**RHTO_03656 – von Willebrand factor, type A domain containing protein in Rhodotorula toruloides [M7WI10]**

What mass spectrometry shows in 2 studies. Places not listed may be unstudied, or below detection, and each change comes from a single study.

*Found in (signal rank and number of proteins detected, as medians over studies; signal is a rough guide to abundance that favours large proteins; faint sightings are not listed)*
cultured cells: #660 of 3000 (2 studies, 580 to 750)

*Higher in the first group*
Rhodotorula toruloides cells grown on xylose in batch bioreactors | 120 h stationary phase vs 48 h exponential phase | 2.2x (n=3)
Rhodotorula toruloides cells grown on xylose in batch bioreactors | 168 h late stationary phase vs 48 h exponential phase | 2.8x (n=3)

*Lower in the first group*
Rhodotorula toruloides cells grown on xylose in batch bioreactors | adapted strain with 20 mmol/L H2O2 (171 h) vs parental strain without H2O2 (168 h), both in late stationary phase | 1.5x (n=3)